**Interaction partners of EGFP-tagged mouse MAST1 lacking S90 and S161 (construct starting at residue 168) versus EGFP alone in human HEK293 cells (rows 1–203 of 1220)**

MAST1 is a microtubule-associated serine/threonine kinase linked to neurodevelopmental disease. Its phosphorylated serines S90 and S161 serve as docking sites for 14-3-3 proteins. An EGFP-tagged mouse MAST1 construct beginning at residue 168, which removes both sites, was overexpressed in HEK293 cells and captured on GFP-Trap beads, with EGFP alone as the control.

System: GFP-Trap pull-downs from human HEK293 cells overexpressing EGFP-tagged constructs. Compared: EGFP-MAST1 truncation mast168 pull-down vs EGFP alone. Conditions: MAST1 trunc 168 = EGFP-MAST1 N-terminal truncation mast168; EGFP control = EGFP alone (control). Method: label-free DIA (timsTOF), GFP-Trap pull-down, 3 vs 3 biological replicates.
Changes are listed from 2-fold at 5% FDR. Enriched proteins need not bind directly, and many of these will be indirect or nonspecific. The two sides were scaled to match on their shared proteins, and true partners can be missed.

Of 4258 proteins tested, 1220 were enriched.

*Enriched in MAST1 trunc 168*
RNASEH2A (Ribonuclease H2 subunit A): 740×, 3/3 agree, q=5e-07; SHKBP1 (SH3KBP1-binding protein 1): 570×, 3/3 agree, q=2e-06; ARHGEF6 (Rho guanine nucleotide exchange factor 6): 530×, 3/3 agree, q=6e-06; KCTD3 (BTB/POZ domain-containing protein KCTD3): 470×, 3/3 agree, q=5e-05; ARHGEF7 (Rho guanine nucleotide exchange factor 7): 260×, 3/3 agree, q=1e-05; Mast1 (Microtubule-associated serine/threonine-protein kinase 1) from Mus musculus: 230×, 3/3 agree, q=0.0002; GIT1 (ARF GTPase-activating protein GIT1): 170×, 3/3 agree, q=2e-06; LZTS2 (Leucine zipper putative tumor suppressor 2): 150×, 3/3 agree, q=2e-06; ACOT8 (Acyl-coenzyme A thioesterase 8): 140×, 3/3 agree, q=3e-05; CDC37 (Hsp90 co-chaperone Cdc37): 140×, 3/3 agree, q=1e-05; HSP90AB4P (Putative heat shock protein HSP 90-beta 4): 120×, 3/3 agree, q=2e-06; SAPCD2 (Suppressor APC domain-containing protein 2): 120×, 3/3 agree, q=2e-06; ZBED1 (E3 SUMO-protein ligase ZBED1): 95×, 3/3 agree, q=3e-05; HSPA5 (Endoplasmic reticulum chaperone BiP): 85×, 3/3 agree, q=2e-06; ATP6V0D1 (V-type proton ATPase subunit d 1): 83×, 3/3 agree, q=6e-06; CEP44 (Centrosomal protein of 44 kDa): 57×, 3/3 agree, q=2e-06; KCTD5 (BTB/POZ domain-containing protein KCTD5): 53×, 3/3 agree, q=2e-06; HSP90AA1 (Heat shock protein HSP 90-alpha): 52×, 3/3 agree, q=6e-06; PNPLA8 (Calcium-independent phospholipase A2-gamma): 46×, 3/3 agree, q=1e-05; CPD (Carboxypeptidase D): 46×, 3/3 agree, q=1e-05; DTL (Denticleless protein homolog): 42×, 3/3 agree, q=2e-06; VPS45 (Vacuolar protein sorting-associated protein 45): 42×, 3/3 agree, q=2e-05; STX12 (Syntaxin-12): 42×, 3/3 agree, q=2e-06; MCC (Colorectal mutant cancer protein): 41×, 3/3 agree, q=2e-05; STX7 (Syntaxin-7): 40×, 3/3 agree, q=2e-06; MAST2 (Microtubule-associated serine/threonine-protein kinase 2): 39×, 2/2 agree, q=0.0004; RPS6KA3 (Ribosomal protein S6 kinase alpha-3): 34×, 3/3 agree, q=2e-06; DECR2 (Peroxisomal 2,4-dienoyl-CoA reductase [(3E)-enoyl-CoA-producing]): 34×, 3/3 agree, q=2e-05; SLC7A1 (High affinity cationic amino acid transporter 1): 32×, 3/3 agree, q=3e-05; MTO1 (5-taurinomethyluridine-[tRNA] synthase subunit MTO1, mitochondrial): 31×, 3/3 agree, q=3e-05.
ARID3B (AT-rich interactive domain-containing protein 3B): 30×, 3/3 agree, q=5e-06; KCTD15 (BTB/POZ domain-containing protein KCTD15): 30×, 3/3 agree, q=0.002; ARHGAP17 (Rho GTPase-activating protein 17): 30×, 3/3 agree, q=0.0008; LRRC41 (Leucine-rich repeat-containing protein 41): 29×, 3/3 agree, q=2e-06; MARK2 (Serine/threonine-protein kinase MARK2): 29×, 3/3 agree, q=1e-05; KIF14 (Kinesin-like protein KIF14): 29×, 3/3 agree, q=3e-06; BCR (Breakpoint cluster region protein): 28×, 3/3 agree, q=2e-05; NAPG (Gamma-soluble NSF attachment protein): 27×, 3/3 agree, q=1e-05; VAMP3 (Vesicle-associated membrane protein 3): 26×, 3/3 agree, q=6e-06; APC (Adenomatous polyposis coli protein): 26×, 3/3 agree, q=6e-06; HSP90AB1 (Heat shock protein HSP 90-beta): 26×, 3/3 agree, q=2e-05; GIT2 (ARF GTPase-activating protein GIT2): 25×, 3/3 agree, q=2e-05; DAP3 (Small ribosomal subunit protein mS29): 25×, 3/3 agree, q=4e-06; NAPA (Alpha-soluble NSF attachment protein): 25×, 3/3 agree, q=3e-06; TPM1 (Tropomyosin alpha-1 chain): 25×, 3/3 agree, q=1e-05; NSF (Vesicle-fusing ATPase): 24×, 3/3 agree, q=4e-06; TFRC (Transferrin receptor protein 1): 24×, 3/3 agree, q=2e-05; PPP2R3A (Serine/threonine-protein phosphatase 2A regulatory subunit B'' subunit alpha): 23×, 3/3 agree, q=4e-05; VAMP2 (Vesicle-associated membrane protein 2): 22×, 3/3 agree, q=2e-05; KIAA0319L (Dyslexia-associated protein KIAA0319-like protein): 22×, 3/3 agree, q=0.0002; OBSL1 (Obscurin-like protein 1): 22×, 3/3 agree, q=7e-06; SCAMP2 (Secretory carrier-associated membrane protein 2): 21×, 3/3 agree, q=3e-05; MRPL13 (Large ribosomal subunit protein uL13m): 21×, 3/3 agree, q=7e-06; ECH1 (Delta(3,5)-Delta(2,4)-dienoyl-CoA isomerase, mitochondrial): 21×, 3/3 agree, q=7e-06; TGOLN2 (Trans-Golgi network integral membrane protein 2): 21×, 3/3 agree, q=2e-05; RNF115 (E3 ubiquitin-protein ligase RNF115): 21×, 3/3 agree, q=0.002; MARK3 (MAP/microtubule affinity-regulating kinase 3): 21×, 3/3 agree, q=1e-05; SCAMP1 (Secretory carrier-associated membrane protein 1): 21×, 3/3 agree, q=6e-06; SELENOO (Protein adenylyltransferase SelO, mitochondrial): 20×, 3/3 agree, q=0.0008; MRPS27 (Small ribosomal subunit protein mS27): 20×, 3/3 agree, q=6e-06.
CISD3 (CDGSH iron-sulfur domain-containing protein 3, mitochondrial): 20×, 3/3 agree, q=0.0003; NDUFA9 (NADH dehydrogenase [ubiquinone] 1 alpha subcomplex subunit 9, mitochondrial): 20×, 3/3 agree, q=2e-05; SLC39A14 (Metal cation symporter ZIP14): 20×, 3/3 agree, q=2e-05; KDM4B (Lysine-specific demethylase 4B): 19×, 3/3 agree, q=2e-05; C12orf57 (Protein C10): 18×, 3/3 agree, q=1e-05; VTI1B (Vesicle transport through interaction with t-SNAREs homolog 1B): 17×, 3/3 agree, q=2e-05; CTNNB1 (Catenin beta-1): 17×, 3/3 agree, q=1e-05; HSPA2 (Heat shock-related 70 kDa protein 2): 17×, 3/3 agree, q=6e-06; CCDC8 (Coiled-coil domain-containing protein 8): 17×, 3/3 agree, q=0.0002; TANC1 (Protein TANC1): 17×, 3/3 agree, q=6e-06; ZBTB5 (Zinc finger and BTB domain-containing protein 5): 16×, 3/3 agree, q=9e-06; SMARCAL1 (SWI/SNF-related matrix-associated actin-dependent regulator of chromatin subfamily A-like protein 1): 16×, 3/3 agree, q=2e-05; ATP5MG (ATP synthase F(0) complex subunit g, mitochondrial): 16×, 3/3 agree, q=4e-05; OTULIN (Ubiquitin thioesterase otulin): 16×, 3/3 agree, q=1e-05; CDAN1 (Codanin-1): 16×, 3/3 agree, q=0.0003; PAK1 (Serine/threonine-protein kinase PAK 1): 16×, 3/3 agree, q=0.004; STUB1 (E3 ubiquitin-protein ligase CHIP): 16×, 3/3 agree, q=0.0001; MPHOSPH9 (M-phase phosphoprotein 9): 16×, 3/3 agree, q=9e-05; MRPS34 (Small ribosomal subunit protein mS34): 16×, 3/3 agree, q=6e-06; POLDIP3 (Polymerase delta-interacting protein 3): 15×, 3/3 agree, q=0.0001; MAP7 (Ensconsin): 15×, 3/3 agree, q=2e-05; ASF1A (Histone chaperone ASF1A): 15×, 3/3 agree, q=8e-05; DNAJA1 (DnaJ homolog subfamily A member 1): 15×, 3/3 agree, q=1e-05; SYF2 (Pre-mRNA-splicing factor SYF2): 14×, 3/3 agree, q=3e-05; SIAH1 (E3 ubiquitin-protein ligase SIAH1): 14×, 3/3 agree, q=8e-05; DNAJA3 (DnaJ homolog subfamily A member 3, mitochondrial): 14×, 3/3 agree, q=2e-05; GDAP1 (Ganglioside-induced differentiation-associated protein 1): 14×, 3/3 agree, q=6e-05; NDUFA4 (Cytochrome c oxidase subunit NDUFA4): 14×, 3/3 agree, q=2e-05; EPB41L4B (Band 4.1-like protein 4B): 14×, 3/3 agree, q=0.0002; CEP135 (Centrosomal protein of 135 kDa): 14×, 3/3 agree, q=0.0001.
GPS1 (COP9 signalosome complex subunit 1): 13×, 3/3 agree, q=2e-05; MLLT11 (Protein AF1q): 13×, 3/3 agree, q=3e-05; MARF1 (Meiosis regulator and mRNA stability factor 1): 13×, 3/3 agree, q=3e-05; SERAC1 (Protein SERAC1): 13×, 3/3 agree, q=0.0002; RBM15 (RNA-binding protein 15): 13×, 3/3 agree, q=3e-05; HSPA1A (Heat shock 70 kDa protein 1A): 13×, 3/3 agree, q=9e-06; TBKBP1 (TANK-binding kinase 1-binding protein 1): 12×, 3/3 agree, q=2e-05; NDUFB7 (NADH dehydrogenase [ubiquinone] 1 beta subcomplex subunit 7): 12×, 3/3 agree, q=3e-05; RAB11FIP1 (Rab11 family-interacting protein 1): 12×, 3/3 agree, q=0.003; CBX4 (E3 SUMO-protein ligase CBX4): 12×, 3/3 agree, q=8e-06; ZGPAT (Zinc finger CCCH-type with G patch domain-containing protein): 12×, 3/3 agree, q=3e-05.

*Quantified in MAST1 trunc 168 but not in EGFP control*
MAST4 (Microtubule-associated serine/threonine-protein kinase 4): 3/3 replicates; UQCC3 (Ubiquinol-cytochrome-c reductase complex assembly factor 3): 3/3 replicates; CENPH (Centromere protein H): 3/3 replicates; NEK2 (Serine/threonine-protein kinase Nek2): 3/3 replicates; PLA2G12A (Group XIIA secretory phospholipase A2): 3/3 replicates; MICOS13 (MICOS complex subunit MIC13): 3/3 replicates; AGMAT (Guanidino acid hydrolase, mitochondrial): 3/3 replicates; SMIM26 (Small integral membrane protein 26): 3/3 replicates; CCDC134 (Coiled-coil domain-containing protein 134): 3/3 replicates; SLC6A15 (Sodium-dependent neutral amino acid transporter B(0)AT2): 3/3 replicates; ATG9A (Autophagy-related protein 9A): 3/3 replicates; ATP6V0A1 (V-type proton ATPase 116 kDa subunit a 1): 3/3 replicates; VAMP8 (Vesicle-associated membrane protein 8): 3/3 replicates; HOXC4 (Homeobox protein Hox-C4): 3/3 replicates; APPBP2 (Amyloid protein-binding protein 2): 3/3 replicates; SCAMP4 (Secretory carrier-associated membrane protein 4): 3/3 replicates; KLF14 (Krueppel-like factor 14): 3/3 replicates.
SIPA1L1 (Signal-induced proliferation-associated 1-like protein 1): 3/3 replicates; WTIP (Wilms tumor protein 1-interacting protein): 3/3 replicates; CCDC77 (Coiled-coil domain-containing protein 77): 3/3 replicates; TMEM9 (Proton-transporting V-type ATPase complex assembly regulator TMEM9): 3/3 replicates; STEAP3 (Metalloreductase STEAP3): 3/3 replicates; KCTD2 (BTB/POZ domain-containing protein KCTD2): 3/3 replicates; ATP5MJ (ATP synthase F(0) complex subunit j, mitochondrial): 3/3 replicates; VANGL1 (Vang-like protein 1): 3/3 replicates; MAST3 (Microtubule-associated serine/threonine-protein kinase 3): 3/3 replicates; KCT2 (Keratinocyte-associated transmembrane protein 2): 3/3 replicates; CCDC15 (Coiled-coil domain-containing protein 15): 3/3 replicates; COX7A2 (Cytochrome c oxidase subunit 7A2, mitochondrial): 3/3 replicates; PPP2R3B (Serine/threonine-protein phosphatase 2A regulatory subunit B'' subunit beta): 3/3 replicates; STX6 (Syntaxin-6): 3/3 replicates; MRPS2 (Small ribosomal subunit protein uS2m): 3/3 replicates; AP1AR (AP-1 complex-associated regulatory protein): 3/3 replicates; MAPKBP1 (Mitogen-activated protein kinase-binding protein 1): 3/3 replicates.
N4BP3 (NEDD4-binding protein 3): 3/3 replicates; ZNF740 (Zinc finger protein 740): 3/3 replicates; FCHSD2 (F-BAR and double SH3 domains protein 2): 3/3 replicates; BTRC (F-box/WD repeat-containing protein 1A): 3/3 replicates; NDUFB6 (NADH dehydrogenase [ubiquinone] 1 beta subcomplex subunit 6): 3/3 replicates; VTI1A (Vesicle transport through interaction with t-SNAREs homolog 1A): 3/3 replicates; WRAP73 (WD repeat-containing protein WRAP73): 3/3 replicates; ZBED3 (Zinc finger BED domain-containing protein 3): 3/3 replicates; SLC1A3 (Excitatory amino acid transporter 1): 3/3 replicates; TGFBR1 (TGF-beta receptor type-1): 3/3 replicates; COX16 (Cytochrome c oxidase assembly protein COX16 homolog, mitochondrial): 3/3 replicates; PDF (Peptide deformylase, mitochondrial): 3/3 replicates; INAVA (Innate immunity activator protein): 3/3 replicates; NCSTN (Nicastrin): 3/3 replicates; SKAP2 (Src kinase-associated phosphoprotein 2): 3/3 replicates; JAKMIP1 (Janus kinase and microtubule-interacting protein 1): 3/3 replicates; GGT7 (Glutathione hydrolase 7): 3/3 replicates.
LZTS1 (Leucine zipper putative tumor suppressor 1): 3/3 replicates; NDUFB11 (NADH dehydrogenase [ubiquinone] 1 beta subcomplex subunit 11, mitochondrial): 3/3 replicates; ITGA4 (Integrin alpha-4): 3/3 replicates; FLVCR1 (Choline/ethanolamine transporter FLVCR1): 3/3 replicates; C1orf43 (Protein C1orf43): 3/3 replicates; CD47 (Leukocyte surface antigen CD47): 3/3 replicates; KLHL17 (Kelch-like protein 17): 3/3 replicates; DEPDC1B (DEP domain-containing protein 1B): 3/3 replicates; STX16 (Syntaxin-16): 3/3 replicates; FOXRED2 (FAD-dependent oxidoreductase domain-containing protein 2): 3/3 replicates; DACT3 (Dapper homolog 3): 3/3 replicates; SLC35F2 (Solute carrier family 35 member F2): 3/3 replicates; YIPF6 (Protein YIPF6): 3/3 replicates; FOXI3 (Forkhead box protein I3): 3/3 replicates; FAM219B (Protein FAM219B): 3/3 replicates; DLGAP4 (Disks large-associated protein 4): 3/3 replicates; ZNF678 (Zinc finger protein 678): 3/3 replicates.
MFSD4B (Sodium-dependent glucose transporter 1): 3/3 replicates; AP1S2 (AP-1 complex subunit sigma-2): 3/3 replicates; ATP13A3 (Polyamine-transporting ATPase 13A3): 3/3 replicates; PLEKHH3 (Pleckstrin homology domain-containing family H member 3): 3/3 replicates; SLC9A8 (Sodium/hydrogen exchanger 8): 3/3 replicates; CDKL5 (Cyclin-dependent kinase-like 5): 3/3 replicates; ELAPOR2 (Endosome/lysosome-associated apoptosis and autophagy regulator family member 2): 3/3 replicates; GJA1 (Gap junction alpha-1 protein): 3/3 replicates; STX10 (Syntaxin-10): 3/3 replicates; SPRY1 (Protein sprouty homolog 1): 3/3 replicates; ARHGAP8 (Rho GTPase-activating protein 8): 3/3 replicates; ZDHHC20 (Palmitoyltransferase ZDHHC20): 3/3 replicates; FAM184A (Protein FAM184A): 3/3 replicates; TBC1D10A (TBC1 domain family member 10A): 3/3 replicates; TBCCD1 (TBCC domain-containing protein 1): 3/3 replicates; FBXW11 (F-box/WD repeat-containing protein 11): 3/3 replicates; YIPF3 (Protein YIPF3): 3/3 replicates.
SV2A (Synaptic vesicle glycoprotein 2A): 3/3 replicates; TMEM177 (Transmembrane protein 177): 3/3 replicates; SLC27A3 (Long-chain fatty acid transport protein 3): 3/3 replicates; TCF7 (Transcription factor 7): 3/3 replicates; SRGAP2C (SLIT-ROBO Rho GTPase-activating protein 2C): 3/3 replicates; RPS6KA2 (Ribosomal protein S6 kinase alpha-2): 3/3 replicates; SLC7A3 (Cationic amino acid transporter 3): 3/3 replicates; TMEM179B (Transmembrane protein 179B): 3/3 replicates; ATPSCKMT (ATP synthase subunit C lysine N-methyltransferase): 3/3 replicates; NDUFA13 (NADH dehydrogenase [ubiquinone] 1 alpha subcomplex subunit 13): 3/3 replicates; APOOL (MICOS complex subunit MIC27): 3/3 replicates; SMIM8 (Small integral membrane protein 8): 3/3 replicates; ATP6V0A2 (V-type proton ATPase 116 kDa subunit a 2): 3/3 replicates; BET1L (BET1-like protein): 3/3 replicates; BABAM1 (BRISC and BRCA1-A complex member 1): 3/3 replicates; DZIP1 (Cilium assembly protein DZIP1): 3/3 replicates; PAX9 (Paired box protein Pax-9): 3/3 replicates.

The core partners seen with longer constructs remain, including α-PIX, β-PIX, GIT1, KCTD3 and SHKBP1, alongside HSP90 and CDC37 and the family members MAST2 and MAST4. The EGFP-only control recovers fewer proteins, so proteins detected only with the bait or enriched a few-fold may include nonspecific background.